# mboa-7 Membrane-bound acylglycerophosphatidylinositol O-acyltransferase mboa-7 in Caenorhabditis elegans [Q19468]

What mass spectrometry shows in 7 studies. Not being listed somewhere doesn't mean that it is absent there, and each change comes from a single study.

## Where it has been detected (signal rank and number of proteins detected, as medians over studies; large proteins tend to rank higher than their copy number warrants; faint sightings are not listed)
• whole body — rank 2700 of 5200 (4 studies, 1100 to 3400)
• young adult — rank 3300 of 5400 (1 study)
• L4 larva — rank 3500 of 6000 (1 study)

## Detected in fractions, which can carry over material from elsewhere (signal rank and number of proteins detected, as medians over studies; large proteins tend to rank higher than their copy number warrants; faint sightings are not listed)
• L4 larva, mitochondria — rank 1500 of 5900 (1 study)

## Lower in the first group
• day 5 vs day 1 of adulthood, wild type, in whole adult C. elegans worms: quantified only in WT day 1 (n=4)
• metformin (100 mM) vs untreated, in wild-type worms, in whole wild-type Caenorhabditis elegans worms grown on E. coli: 1.7-fold (n=3)

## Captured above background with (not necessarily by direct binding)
• SUTU-7::TurboID pull-down in maco-1 mutant vs SEC-61.B TurboID control, in streptavidin pull-downs of biotinylated proteins from whole L4/young adult Caenorhabditis elegans MP3 strain: 2.3-fold (n=3)